Title: Chromatin-associated protein swi6 (swi6), Schizosaccharomyces pombe [P40381]

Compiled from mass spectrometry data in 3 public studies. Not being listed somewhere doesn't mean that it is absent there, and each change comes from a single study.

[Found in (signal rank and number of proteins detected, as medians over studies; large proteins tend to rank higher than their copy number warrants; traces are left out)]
- cultured cells | #680 of 1200 (1 study)

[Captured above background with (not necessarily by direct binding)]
- anti-GFP pull-downs of MNase-solubilized chromatin from fission yeast cells | GFP-CENP-A (Cnp1) pull-down vs untagged control | 530-fold (n=4)
- anti-GFP pull-downs from Schizosaccharomyces pombe cells | Epe1-GFP pull-down vs untagged control | 9.3-fold (n=3)